== Cer 18:2;O2/18:1 ==

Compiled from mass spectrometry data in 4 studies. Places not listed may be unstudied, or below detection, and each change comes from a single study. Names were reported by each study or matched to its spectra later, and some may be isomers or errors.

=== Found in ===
• blood plasma (Homo sapiens): 1 study
• feces (Homo sapiens): 1 study
• liver (Rattus norvegicus): 1 study

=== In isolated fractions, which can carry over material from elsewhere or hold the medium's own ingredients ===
• corpus luteum, lipid droplets (Bos taurus): 1 study